**Arabidopsis thaliana RNA pseudouridine synthase 4, mitochondrial (At3g19440)**

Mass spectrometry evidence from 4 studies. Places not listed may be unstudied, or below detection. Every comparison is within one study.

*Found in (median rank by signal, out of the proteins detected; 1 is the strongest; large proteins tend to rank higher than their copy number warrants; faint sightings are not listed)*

• cell suspension culture — #3200 of 4800 (1 study)

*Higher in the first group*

• leaves of mature rosette of Arabidopsis thaliana | ciaf1-1 mutant vs wild type Col-0 | 1.7-fold (n=2)

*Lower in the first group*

• Arabidopsis thaliana Col-0 plants | nitrogen starvation vs control with nitrogen | quantified only in control (n=4)

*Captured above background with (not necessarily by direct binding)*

• anti-HA pull-downs from mitochondria purified from Arabidopsis thaliana | mtIF3-HA pull-down vs wild-type control pull-down | quantified only in mtIF3-HA (n=2)